nec (GH10112p) in Drosophila melanogaster

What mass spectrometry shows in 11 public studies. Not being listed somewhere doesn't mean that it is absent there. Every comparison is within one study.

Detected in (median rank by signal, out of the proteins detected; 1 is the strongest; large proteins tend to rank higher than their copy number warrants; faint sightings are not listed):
head: no. 1100 of 5300 (3 studies, 390 to 1200)
prepupa: no. 1700 of 6900 (1 study)
whole body: no. 1500 of 4900 (2 studies)
larva: no. 2400 of 5100 (2 studies, 2300 to 2500)
testis: no. 3600 of 5700 (1 study)

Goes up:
P. entomophila infection (16 h) vs uninfected, in dissected guts of adult female Drosophila melanogaster: 2.1-fold (n=5)
salm knockdown vs wild type, in indirect flight muscles of adult Drosophila melanogaster: 3.3-fold (n=2)

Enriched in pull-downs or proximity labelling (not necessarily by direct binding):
anti-BRP immunoprecipitation vs IgG control, in immunoprecipitates from synaptosome preparations of adult Drosophila melanogaster heads: 7.6-fold (n=4)
Golgi Mgat2-TurboID vs lacZ control without TurboID, in biotinylated proteins pulled down from larval hemolymph of Drosophila melanogaster expressing a biotin ligase in the fat body: 6.4-fold (n=3)
Golgi Mgat2-TurboID vs cytosolic V5-TurboID, in biotinylated proteins pulled down from larval hemolymph of Drosophila melanogaster expressing a biotin ligase in the fat body: 7.6-fold (n=3)
ER BirA*G3-ER vs lacZ control without TurboID, in biotinylated proteins pulled down from larval hemolymph of Drosophila melanogaster expressing a biotin ligase in the fat body: 26-fold (n=3)

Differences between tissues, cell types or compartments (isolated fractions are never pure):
jump muscle vs flight muscle, in Drosophila melanogaster: 1.5-fold higher (n=2)